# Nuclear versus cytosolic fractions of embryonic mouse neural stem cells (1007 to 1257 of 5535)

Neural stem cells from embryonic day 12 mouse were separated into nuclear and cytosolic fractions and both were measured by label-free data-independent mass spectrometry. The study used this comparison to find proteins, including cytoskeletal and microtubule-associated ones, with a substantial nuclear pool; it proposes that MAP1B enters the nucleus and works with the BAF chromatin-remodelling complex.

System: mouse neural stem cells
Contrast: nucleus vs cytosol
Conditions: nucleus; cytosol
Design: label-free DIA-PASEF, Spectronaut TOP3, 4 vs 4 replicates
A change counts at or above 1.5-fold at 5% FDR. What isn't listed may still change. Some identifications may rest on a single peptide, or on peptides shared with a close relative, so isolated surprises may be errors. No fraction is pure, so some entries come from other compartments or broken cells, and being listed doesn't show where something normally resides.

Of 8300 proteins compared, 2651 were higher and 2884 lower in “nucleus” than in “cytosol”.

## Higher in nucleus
Thoc5 (THO complex subunit 5 homolog): 7.8-fold, 4/4 agree; Kif22 (Kinesin-like protein KIF22): 7.8-fold, 4/4 agree; Brca1 (Breast cancer type 1 susceptibility protein homolog): 7.8-fold, 4/4 agree; Taf3 (Transcription initiation factor TFIID subunit 3): 7.8-fold, 4/4 agree; Creb1 (Cyclic AMP-responsive element-binding protein 1): 7.8-fold, 4/4 agree; Cisd3 (CDGSH iron-sulfur domain-containing protein 3, mitochondrial): 7.7-fold, 4/4 agree; Hemgn (Hemogen): 7.7-fold, 4/4 agree; Rbm15b (Putative RNA-binding protein 15B): 7.7-fold, 4/4 agree; Rfxank (DNA-binding protein RFXANK): 7.7-fold, 4/4 agree; Wapl (Wings apart-like protein homolog): 7.6-fold, 4/4 agree; Tram1 (Translocating chain-associated membrane protein 1): 7.6-fold, 4/4 agree; Zc3h13 (Zinc finger CCCH domain-containing protein 13): 7.6-fold, 4/4 agree; Kdm5a (Lysine-specific demethylase 5A): 7.6-fold, 4/4 agree; Sec61b (Protein transport protein Sec61 subunit beta): 7.6-fold, 4/4 agree; Pds5a (Sister chromatid cohesion protein PDS5 homolog A): 7.6-fold, 4/4 agree; Q8R3Y5 (Uncharacterized protein C19orf47 homolog): 7.6-fold, 4/4 agree; Ssr1 (Translocon-associated protein subunit alpha): 7.6-fold, 4/4 agree.
Zfp646 (Zinc finger protein 646): 7.6-fold, 4/4 agree; Ptbp1 (Polypyrimidine tract-binding protein 1): 7.5-fold, 4/4 agree; Phf20 (PHD finger protein 20): 7.5-fold, 4/4 agree; Mafg (Transcription factor MafG): 7.5-fold, 4/4 agree; Ep400 (E1A-binding protein p400): 7.5-fold, 4/4 agree; Ankrd11 (Ankyrin repeat domain-containing protein 11): 7.5-fold, 4/4 agree; Phf2 (Lysine-specific demethylase PHF2): 7.5-fold, 4/4 agree; Noc2l (Nucleolar complex protein 2 homolog): 7.5-fold, 4/4 agree; Elavl1 (ELAV-like protein 1): 7.4-fold, 4/4 agree; Pspc1 (Paraspeckle component 1): 7.4-fold, 4/4 agree; Tinf2 (TERF1-interacting nuclear factor 2): 7.4-fold, 4/4 agree; Smchd1 (Structural maintenance of chromosomes flexible hinge domain-containing protein 1): 7.4-fold, 4/4 agree; Emc4 (ER membrane protein complex subunit 4): 7.4-fold, 4/4 agree; Pigs (GPI-anchor transamidase component PIGS): 7.4-fold, 4/4 agree; Gmip (GEM-interacting protein): 7.4-fold, 4/4 agree; Znf711 (Zinc finger protein 711): 7.4-fold, 4/4 agree; Mybl2 (Myb-related protein B): 7.4-fold, 4/4 agree.
L3mbtl2 (Lethal(3)malignant brain tumor-like protein 2): 7.4-fold, 4/4 agree; Nhp2 (H/ACA ribonucleoprotein complex subunit 2): 7.4-fold, 4/4 agree; Men1 (Menin): 7.4-fold, 4/4 agree; Znf827 (Zinc finger protein 827): 7.3-fold, 4/4 agree; Chaf1a (Chromatin assembly factor 1 subunit A): 7.3-fold, 4/4 agree; Tfap2c (Transcription factor AP-2 gamma): 7.3-fold, 4/4 agree; Zeb1 (Zinc finger E-box-binding homeobox 1): 7.3-fold, 4/4 agree; Cnep1r1 (Nuclear envelope phosphatase-regulatory subunit 1): 7.3-fold, 4/4 agree; Atad2 (ATPase family AAA domain-containing protein 2): 7.3-fold, 4/4 agree; Alg3 (Dol-P-Man:Man(5)GlcNAc(2)-PP-Dol alpha-1,3-mannosyltransferase): 7.3-fold, 4/4 agree; Dhx9 (ATP-dependent RNA helicase A): 7.3-fold, 4/4 agree; Srpra (Signal recognition particle receptor subunit alpha): 7.3-fold, 4/4 agree; Smc3 (Structural maintenance of chromosomes protein 3): 7.3-fold, 4/4 agree; Mlec (Malectin): 7.3-fold, 4/4 agree; Znf638 (Zinc finger protein 638): 7.3-fold, 4/4 agree; Rybp (RING1 and YY1-binding protein): 7.3-fold, 4/4 agree; Dad1 (Dolichyl-diphosphooligosaccharide--protein glycosyltransferase subunit DAD1): 7.3-fold, 4/4 agree.
Emc1 (ER membrane protein complex subunit 1): 7.3-fold, 4/4 agree; Nol4l (Nucleolar protein 4-like): 7.2-fold, 4/4 agree; Rcl1 (RNA 3'-terminal phosphate cyclase-like protein): 7.2-fold, 4/4 agree; Mcph1 (Microcephalin): 7.2-fold, 4/4 agree; Pwwp2a (PWWP domain-containing protein 2A): 7.2-fold, 4/4 agree; Ptbp2 (Polypyrimidine tract-binding protein 2): 7.2-fold, 4/4 agree; Asph (Aspartyl/asparaginyl beta-hydroxylase): 7.2-fold, 4/4 agree; Safb2 (Scaffold attachment factor B2): 7.2-fold, 4/4 agree; Kmt2b (Histone-lysine N-methyltransferase 2B): 7.2-fold, 4/4 agree; Wbp11 (WW domain-binding protein 11): 7.2-fold, 4/4 agree; Krtcap2 (Dolichyl-diphosphooligosaccharide--protein glycosyltransferase subunit KCP2): 7.1-fold, 4/4 agree; Jun (Transcription factor Jun): 7.1-fold, 4/4 agree; Bmpr1a (Bone morphogenetic protein receptor type-1A): 7.1-fold, 4/4 agree; Emx2 (Homeobox protein EMX2): 7.1-fold, 4/4 agree; Otx1 (Homeobox protein OTX1): 7.1-fold, 4/4 agree; Hdac1 (Histone deacetylase 1): 7.1-fold, 4/4 agree; Pcgf6 (Polycomb group RING finger protein 6): 7.1-fold, 4/4 agree.
Brd9 (Bromodomain-containing protein 9): 7.1-fold, 4/4 agree; Utp4 (U3 small nucleolar RNA-associated protein 4 homolog): 7-fold, 4/4 agree; Srprb (Signal recognition particle receptor subunit beta): 7-fold, 4/4 agree; Lemd2 (LEM domain-containing protein 2): 7-fold, 4/4 agree; Pknox1 (Homeobox protein PKNOX1): 7-fold, 4/4 agree; Nup42 (Nucleoporin NUP42): 7-fold, 4/4 agree; Kif4 (Chromosome-associated kinesin KIF4): 7-fold, 4/4 agree; Ktn1 (Kinectin): 7-fold, 4/4 agree; Q80X32 (UPF0461 protein C5orf24 homolog): 6.9-fold, 4/4 agree; Gtf3c1 (General transcription factor 3C polypeptide 1): 6.9-fold, 4/4 agree; Chd9 (Chromodomain-helicase-DNA-binding protein 9): 6.9-fold, 4/4 agree; Q80WR5 (UPF0688 protein C1orf174 homolog): 6.9-fold, 4/4 agree; Rbfox2 (RNA binding protein fox-1 homolog 2): 6.9-fold, 4/4 agree; Q8R3C1 (Uncharacterized protein C2orf42 homolog): 6.9-fold, 4/4 agree; Elovl4 (Very long chain fatty acid elongase 4): 6.9-fold, 2/2 agree; Cdca5 (Sororin): 6.9-fold, 4/4 agree; Dolk (Dolichol kinase): 6.9-fold, 4/4 agree.
Msmo1 (Methylsterol monooxygenase 1): 6.9-fold, 4/4 agree; Mrgbp (MRG/MORF4L-binding protein): 6.9-fold, 4/4 agree; Kat2a (Histone acetyltransferase KAT2A): 6.9-fold, 4/4 agree; Lhx2 (LIM/homeobox protein Lhx2): 6.8-fold, 4/4 agree; Znhit1 (Zinc finger HIT domain-containing protein 1): 6.8-fold, 4/4 agree; Ddx18 (ATP-dependent RNA helicase DDX18): 6.8-fold, 4/4 agree; Poldip3 (Polymerase delta-interacting protein 3): 6.8-fold, 4/4 agree; Thoc6 (THO complex subunit 6 homolog): 6.8-fold, 4/4 agree; Ppib (Peptidyl-prolyl cis-trans isomerase B): 6.8-fold, 4/4 agree; Rnps1 (RNA-binding protein with serine-rich domain 1): 6.8-fold, 4/4 agree; Cbx8 (Chromobox protein homolog 8): 6.8-fold, 4/4 agree; Glg1 (Golgi apparatus protein 1): 6.8-fold, 4/4 agree; Cspg4 (Chondroitin sulfate proteoglycan 4): 6.8-fold, 4/4 agree; Tmco1 (Calcium load-activated calcium channel): 6.7-fold, 4/4 agree; Cecr2 (Chromatin remodeling regulator CECR2): 6.7-fold, 4/4 agree; Cpsf1 (Cleavage and polyadenylation specificity factor subunit 1): 6.7-fold, 4/4 agree; Phrf1 (PHD and RING finger domain-containing protein 1): 6.7-fold, 4/4 agree.
Ddrgk1 (DDRGK domain-containing protein 1): 6.7-fold, 4/4 agree; Rpn1 (Dolichyl-diphosphooligosaccharide--protein glycosyltransferase subunit 1): 6.7-fold, 4/4 agree; Nup88 (Nuclear pore complex protein Nup88): 6.7-fold, 4/4 agree; H1-0 (Histone H1.0): 6.6-fold, 4/4 agree; Plxnb3 (Plexin-B3): 6.6-fold, 4/4 agree; Nsd3 (Histone-lysine N-methyltransferase NSD3): 6.6-fold, 4/4 agree; Manbal (Protein MANBAL): 6.6-fold, 4/4 agree; Tmtc3 (Protein O-mannosyl-transferase TMTC3): 6.6-fold, 4/4 agree; Smu1 (WD40 repeat-containing protein SMU1): 6.6-fold, 4/4 agree; H3c1 (Histone H3.1): 6.6-fold, 4/4 agree; Sfswap (Splicing factor, suppressor of white-apricot homolog): 6.6-fold, 4/4 agree; Slc27a1 (Long-chain fatty acid transport protein 1): 6.6-fold, 4/4 agree; Rbm14 (RNA-binding protein 14): 6.6-fold, 4/4 agree; Dysf (Dysferlin): 6.6-fold, 4/4 agree; Rnf2 (E3 ubiquitin-protein ligase RING2): 6.5-fold, 4/4 agree; Gar1 (H/ACA ribonucleoprotein complex subunit 1): 6.5-fold, 4/4 agree; Son (Protein SON): 6.5-fold, 4/4 agree.
Supt6h (Transcription elongation factor SPT6): 6.5-fold, 4/4 agree; Msl2 (E3 ubiquitin-protein ligase MSL2): 6.5-fold, 4/4 agree; Nip7 (60S ribosome subunit biogenesis protein NIP7 homolog): 6.5-fold, 4/4 agree; Prpf8 (Pre-mRNA-processing-splicing factor 8): 6.4-fold, 4/4 agree; Zbtb7a (Zinc finger and BTB domain-containing protein 7A): 6.4-fold, 4/4 agree; Rock2 (Rho-associated protein kinase 2): 6.4-fold, 4/4 agree; Sarnp (SAP domain-containing ribonucleoprotein): 6.4-fold, 4/4 agree.

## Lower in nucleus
Cdk4 (Cyclin-dependent kinase 4): 11-fold, 4/4 agree; St13 (Hsc70-interacting protein): 11-fold, 4/4 agree; Pitpnb (Phosphatidylinositol transfer protein beta isoform): 11-fold, 4/4 agree; Sra1 (Steroid receptor RNA activator 1): 11-fold, 3/3 agree; Smyd5 (Protein-lysine N-trimethyltransferase SMYD5): 11-fold, 2/2 agree; Pdcd4 (Programmed cell death protein 4): 11-fold, 4/4 agree; Nudc (Nuclear migration protein nudC): 11-fold, 4/4 agree; Atg13 (Autophagy-related protein 13): 11-fold, 2/2 agree.
Npl (N-acetylneuraminate lyase): 11-fold, 3/3 agree; Ube3a (Ubiquitin-protein ligase E3A): 11-fold, 4/4 agree; Zng1 (Zinc-regulated GTPase metalloprotein activator 1): 11-fold, 3/3 agree; Psmb4 (Proteasome subunit beta type-4): 11-fold, 4/4 agree; Psmb6 (Proteasome subunit beta type-6): 11-fold, 4/4 agree; Pygb (Glycogen phosphorylase, brain form): 10-fold, 4/4 agree; Tubb3 (Tubulin beta-3 chain): 10-fold, 4/4 agree; Abce1 (ATP-binding cassette sub-family E member 1): 10-fold, 4/4 agree.
Znrd2 (Protein ZNRD2): 10-fold, 4/4 agree; Vbp1 (Prefoldin subunit 3): 10-fold, 4/4 agree; Uck2 (Uridine-cytidine kinase 2): 10-fold, 4/4 agree; Gys1 (Glycogen [starch] synthase, muscle): 10-fold, 4/4 agree; Gstm7 (Glutathione S-transferase Mu 7): 10-fold, 2/2 agree; Psme1 (Proteasome activator complex subunit 1): 10-fold, 4/4 agree; Pus7 (Pseudouridylate synthase 7 homolog): 10-fold, 4/4 agree; Bpgm (Bisphosphoglycerate mutase): 10-fold, 4/4 agree.
Rps28 (Small ribosomal subunit protein eS28): 10-fold, 4/4 agree; Csrp1 (Cysteine and glycine-rich protein 1): 10-fold, 4/4 agree; Uba3 (NEDD8-activating enzyme E1 catalytic subunit): 10-fold, 4/4 agree; Sart3 (Spliceosome associated factor 3, U4/U6 recycling protein): 10-fold, 4/4 agree; Surf2 (Surfeit locus protein 2): 10-fold, 3/3 agree; Trmt112 (Multifunctional methyltransferase subunit TRM112-like protein): 10-fold, 4/4 agree; Blmh (Bleomycin hydrolase): 10-fold, 4/4 agree; Pfkm (ATP-dependent 6-phosphofructokinase, muscle type): 10-fold, 4/4 agree.
Ada (Adenosine deaminase): 10-fold, 3/3 agree; Nap1l4 (Nucleosome assembly protein 1-like 4): 10-fold, 4/4 agree; Senp8 (Sentrin-specific protease 8): 10-fold, 2/2 agree; Bcl9 (B-cell CLL/lymphoma 9 protein): 10-fold, 4/4 agree; Chordc1 (Cysteine and histidine-rich domain-containing protein 1): 10-fold, 4/4 agree; Atp6v1g1 (V-type proton ATPase subunit G 1): 10-fold, 4/4 agree; Gart (Trifunctional purine biosynthetic protein adenosine-3): 10-fold, 4/4 agree; Commd4 (COMM domain-containing protein 4): 10-fold, 4/4 agree.
Setd7 (Histone-lysine N-methyltransferase SETD7): 10-fold, 2/2 agree; Ppp4r3b (Serine/threonine-protein phosphatase 4 regulatory subunit 3B): 10-fold, 4/4 agree; Psmd2 (26S proteasome non-ATPase regulatory subunit 2): 9.9-fold, 4/4 agree; Prps2 (Ribose-phosphate pyrophosphokinase 2): 9.9-fold, 4/4 agree; Rida (2-iminobutanoate/2-iminopropanoate deaminase): 9.9-fold, 4/4 agree; Ubl7 (Ubiquitin-like protein 7): 9.9-fold, 4/4 agree; Hmcn1 (Hemicentin-1): 9.9-fold, 4/4 agree; Plcg1 (1-phosphatidylinositol 4,5-bisphosphate phosphodiesterase gamma-1): 9.9-fold, 4/4 agree.
Bpnt1 (3'(2'),5'-bisphosphate nucleotidase 1): 9.9-fold, 4/4 agree; Ptpn6 (Tyrosine-protein phosphatase non-receptor type 6): 9.9-fold, 3/3 agree; Sh3bgrl3 (SH3 domain-binding glutamic acid-rich-like protein 3): 9.9-fold, 3/3 agree; Bccip (BRCA2 and CDKN1A-interacting protein): 9.9-fold, 4/4 agree; Pitpna (Phosphatidylinositol transfer protein alpha isoform): 9.8-fold, 4/4 agree; Hsph1 (Heat shock protein 105 kDa): 9.8-fold, 4/4 agree; Ppp1r11 (E3 ubiquitin-protein ligase PPP1R11): 9.8-fold, 4/4 agree; Prps1 (Ribose-phosphate pyrophosphokinase 1): 9.8-fold, 4/4 agree.
Ywhaq (14-3-3 protein theta): 9.8-fold, 4/4 agree; Ube2o ((E3-independent) E2 ubiquitin-conjugating enzyme UBE2O): 9.8-fold, 4/4 agree; Nudt5 (ADP-sugar pyrophosphatase): 9.7-fold, 4/4 agree; Gne (Bifunctional UDP-N-acetylglucosamine 2-epimerase/N-acetylmannosamine kinase): 9.7-fold, 3/3 agree; Psmc1 (26S proteasome regulatory subunit 4): 9.7-fold, 4/4 agree; Mapk14 (Mitogen-activated protein kinase 14): 9.7-fold, 4/4 agree; Ogfod1 (Prolyl 3-hydroxylase OGFOD1): 9.7-fold, 3/3 agree; Cfl1 (Cofilin-1): 9.7-fold, 4/4 agree.
Dtymk (Thymidylate kinase): 9.7-fold, 4/4 agree; Cdc37 (Hsp90 co-chaperone Cdc37): 9.7-fold, 4/4 agree; Acot1 (Acyl-coenzyme A thioesterase 1): 9.6-fold, 4/4 agree; Chfr (E3 ubiquitin-protein ligase CHFR): 9.6-fold, 2/2 agree; Ola1 (Obg-like ATPase 1): 9.6-fold, 4/4 agree; Set (Protein SET): 9.6-fold, 4/4 agree; Fam107b (Protein FAM107B): 9.6-fold, 2/2 agree; Ppp4c (Serine/threonine-protein phosphatase 4 catalytic subunit): 9.6-fold, 4/4 agree.
Pin1 (Peptidyl-prolyl cis-trans isomerase NIMA-interacting 1): 9.6-fold, 4/4 agree; Gdi2 (Rab GDP dissociation inhibitor beta): 9.6-fold, 4/4 agree; Pus10 (tRNA pseudouridine synthase Pus10): 9.6-fold, 4/4 agree; Usp11 (Ubiquitin carboxyl-terminal hydrolase 11): 9.5-fold, 4/4 agree; RO60 (RNA-binding protein Ro60): 9.5-fold, 4/4 agree; Apip (Methylthioribulose-1-phosphate dehydratase): 9.5-fold, 4/4 agree; Pls3 (Plastin-3): 9.5-fold, 4/4 agree; Txn (Thioredoxin): 9.5-fold, 4/4 agree.
Slc7a6os (Probable RNA polymerase II nuclear localization protein SLC7A6OS): 9.5-fold, 4/4 agree; Unc119 (Protein unc-119 homolog A): 9.5-fold, 4/4 agree; Phgdh (D-3-phosphoglycerate dehydrogenase): 9.5-fold, 4/4 agree; Ipo8 (Importin-8): 9.5-fold, 4/4 agree; Klhl22 (Kelch-like protein 22): 9.4-fold, 4/4 agree; Ppp1r2 (Protein phosphatase inhibitor 2): 9.4-fold, 4/4 agree; Ecpas (Proteasome adapter and scaffold protein ECM29): 9.4-fold, 4/4 agree; Kntc1 (Kinetochore-associated protein 1): 9.4-fold, 4/4 agree.
Psmd1 (26S proteasome non-ATPase regulatory subunit 1): 9.4-fold, 4/4 agree; Cth (Cystathionine gamma-lyase): 9.4-fold, 4/4 agree; Ahsa1 (Activator of 90 kDa heat shock protein ATPase homolog 1): 9.3-fold, 4/4 agree; Pgd (6-phosphogluconate dehydrogenase, decarboxylating): 9.3-fold, 4/4 agree; Ttc27 (Tetratricopeptide repeat protein 27): 9.3-fold, 4/4 agree; Psmc6 (26S proteasome regulatory subunit 10B): 9.3-fold, 4/4 agree; Ube2b (Ubiquitin-conjugating enzyme E2 B): 9.3-fold, 2/2 agree; Ferry3 (FERRY endosomal RAB5 effector complex subunit 3): 9.2-fold, 4/4 agree.
Thop1 (Thimet oligopeptidase): 9.2-fold, 4/4 agree; Psmd6 (26S proteasome non-ATPase regulatory subunit 6): 9.2-fold, 4/4 agree; Dctd (Deoxycytidylate deaminase): 9.2-fold, 4/4 agree; Crk (Adapter molecule crk): 9.2-fold, 4/4 agree; Wdr4 (tRNA (guanine-N(7)-)-methyltransferase non-catalytic subunit WDR4): 9.2-fold, 4/4 agree; Rpusd2 (Pseudouridylate synthase RPUSD2): 9.2-fold, 4/4 agree; Lancl1 (Glutathione S-transferase LANCL1): 9.1-fold, 4/4 agree; Kbtbd4 (Kelch repeat and BTB domain-containing protein 4): 9.1-fold, 2/2 agree.
Nutf2 (Nuclear transport factor 2): 9.1-fold, 4/4 agree; Ubxn1 (UBX domain-containing protein 1): 9.1-fold, 4/4 agree; Gphn (Gephyrin): 9.1-fold, 4/4 agree; Akt3 (RAC-gamma serine/threonine-protein kinase): 9.1-fold, 4/4 agree; Ppp4r3a (Serine/threonine-protein phosphatase 4 regulatory subunit 3A): 9.1-fold, 4/4 agree; Cfap36 (Cilia- and flagella-associated protein 36): 9.1-fold, 4/4 agree; Nudt9 (ADP-ribose pyrophosphatase, mitochondrial): 9-fold, 3/3 agree; Dnph1 (5-hydroxymethyl-dUMP N-hydrolase): 9-fold, 4/4 agree.
Ube4b (Ubiquitin conjugation factor E4 B): 9-fold, 4/4 agree; Rab27a (Ras-related protein Rab-27A): 9-fold, 4/4 agree; Pdcd5 (Programmed cell death protein 5): 9-fold, 4/4 agree; Rbbp9 (Serine hydrolase RBBP9): 9-fold, 3/3 agree; Hprt1 (Hypoxanthine-guanine phosphoribosyltransferase): 8.9-fold, 4/4 agree; Ptges3 (Prostaglandin E synthase 3): 8.9-fold, 4/4 agree; Rps15 (Small ribosomal subunit protein uS19): 8.9-fold, 4/4 agree; Psma6 (Proteasome subunit alpha type-6): 8.9-fold, 4/4 agree.
Ndrg3 (Protein NDRG3): 8.9-fold, 4/4 agree; Ide (Insulin-degrading enzyme): 8.9-fold, 4/4 agree; Isoc1 (Isochorismatase domain-containing protein 1): 8.8-fold, 4/4 agree; Fbln1 (Fibulin-1): 8.8-fold, 4/4 agree; Hectd1 (E3 ubiquitin-protein ligase HECTD1): 8.8-fold, 4/4 agree.